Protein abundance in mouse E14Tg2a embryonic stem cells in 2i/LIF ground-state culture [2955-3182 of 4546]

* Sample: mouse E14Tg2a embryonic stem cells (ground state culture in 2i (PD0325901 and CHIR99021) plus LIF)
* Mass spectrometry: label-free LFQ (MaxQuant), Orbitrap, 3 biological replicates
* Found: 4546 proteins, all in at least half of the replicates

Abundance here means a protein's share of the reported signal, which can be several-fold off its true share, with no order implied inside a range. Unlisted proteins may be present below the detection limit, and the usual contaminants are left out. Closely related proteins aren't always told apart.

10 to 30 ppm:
* 1700013H16Rik
* A430005L14Rik
* Aars2
* Acbd3
* Acss1
* Actr1b
* Aen
* Ajuba
* Akt2
* Alg2
* Alkbh5
* Anapc2
* Anapc4
* Ankle2
* Ankmy2
* Apmap
* Arhgap5
* Arhgef7
* Armc1
* Arpc5l
* Atg5
* Basp1
* Brcc3
* Brox
* Ca13
* Cast
* Castor1
* Ccdc12
* Ccdc9
* Ccz1
* Cd151
* Cdc27
* Cdc42bpb
* Cdca2
* Cenpf
* Chmp2b
* Cnot11
* Cog5
* Cox17
* Cox7a2l
* Cpped1
* Cpsf4
* Crip2
* Crtap
* Cstf2t
* Ctu2
* D8Ertd738e
* Ddhd2
* Degs1
* Dmd
* Dnajb12
* Dnajc19
* Dnajc3
* Dpm3
* Emc2
* Epb41
* Fads1
* Fam76b
* Fcf1
* Fignl1
* Fntb
* Galnt7
* Gfer
* Gga3
* Gpatch4
* Gpn1
* H6pd
* Hacd3
* Haus1
* Haus5
* Haus8
* Hmgcl
* Hnrnph2
* Htra2
* Igfbp2
* Ints11
* Ints2
* Ints5
* Ints9
* Itga3
* Kdsr
* Klf5
* Kyat3
* Lgals3
* Lsm1
* Lztfl1
* Man2b1
* Map2k6
* Map7
* Mapk9
* Marchf5
* Max
* Med29
* Med4
* Mettl2
* Mettl3
* Mob4
* Morc2a
* Mphosph6
* Mrpl14
* Mrpl23
* Mrpl28
* Mrpl34
* Mrpl38
* Mrpl44
* Mrpl58
* Mrps11
* Mrps17
* Mrps21
* Msi2
* Mt1
* Mt2
* Myo10
* Myo18a
* N4bp1
* Naf1
* Nanog
* Ndufb3
* Ndufb4
* Ndufs5
* Nelfb
* Nepro
* Nom1
* Npl
* Nsmce3
* Nt5dc2
* Nusap1
* Nxt1/Nxt2
* Osbpl9
* Pakap
* Parvb
* Paxip1
* Pcca
* Pdhx
* Pex19
* Phf6
* Phpt1
* Pias2
* Plod3
* Plscr1
* Pnkp
* Pnpla6
* Pnpo
* Polg
* Ppp1r9b
* Ppp6r1
* Preb
* Prmt6
* Psmd10
* Ptpn11
* Purb
* Rab3gap1
* Rab3gap2
* Rabggtb
* Rabif
* Ranbp10
* Rbm4/Rbm4b
* Rbm7
* Relch
* Reps1
* Rhot2
* Rnf126
* Rnf7
* Rngtt
* RO60
* Rpp38
* Rragc
* Rtf2
* Rtn1
* Rwdd4
* Sco1
* Setd1a
* Setd3
* Sh3glb1
* Ska3
* Slc16a3
* Slc31a1
* Slc7a1
* Slc7a3
* Slc7a6os
* Slk
* Slx9
* Smc5
* Smg1
* Smg6
* Smyd3
* Snx27
* Spats2
* Sptlc1
* Sqstm1
* Sri
* Srpk2
* Srsf4
* Strn3
* Sumf2
* Sun2
* Surf2
* Syne1
* Tanc1
* Tbcc
* Tcf25
* Tex30
* Thoc7
* Timm23
* Tmem97
* Topbp1
* Tpd52l1
* Trappc8
* Triobp
* Trip4
* Tsen54
* Tsg101
* Tsr2
* Ttc5
* Uba5
* Ube2q1
* Use1
* Vkorc1l1
* Vps13c
* Wdr26
* Wdr6
* Wdr89
* Xlr5c
* Yipf5
* Yrdc
* Zdbf2
* Zfp384
* Znf219